Title: Oryza sativa Adenosylhomocysteinase (Os11g0455500)

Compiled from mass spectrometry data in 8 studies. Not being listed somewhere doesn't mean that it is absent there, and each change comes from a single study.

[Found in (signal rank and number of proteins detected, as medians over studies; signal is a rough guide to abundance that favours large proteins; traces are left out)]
• shoot; #4 of 4300 (1 study)
• shoot (Oryza sativa with Rhizoctonia solani); #4 of 4300 (1 study)
• seedling; #49 of 4200 (1 study)
• cultured cells; #39 of 1900 (1 study)
• leaf; #78 of 6800 (4 studies, 35 to 120)
• leaf (Oryza sativa with Schizotetranychus oryzae); #67 of 510 (1 study)

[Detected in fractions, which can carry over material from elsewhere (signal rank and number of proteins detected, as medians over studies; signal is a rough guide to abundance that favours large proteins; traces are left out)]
• shoot, extracellular vesicles; #95 of 3900 (1 study)
• shoot, extracellular vesicles (Oryza sativa with Rhizoctonia solani); #130 of 3300 (1 study)
• mature grain, starch granules; #150 of 1200 (1 study)